**Probable transporter (PA0352), Pseudomonas aeruginosa**

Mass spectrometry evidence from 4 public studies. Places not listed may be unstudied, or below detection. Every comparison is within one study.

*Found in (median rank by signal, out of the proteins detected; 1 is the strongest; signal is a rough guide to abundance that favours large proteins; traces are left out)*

* cultured cells (Pseudomonas aeruginosa with Pseudomonas phage phiKZ): no. 1600 of 3300 (1 study)
* cultured cells: no. 1700 of 3600 (2 studies, 1500 to 1800)
* cultured cells (Pseudomonas aeruginosa with Pseudomonas phage WCHPA-P1): no. 1700 of 3400 (1 study)

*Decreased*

* Pseudomonas aeruginosa PAO1 cells; 10 µM D3 vs DMSO: 1.8× (n=4)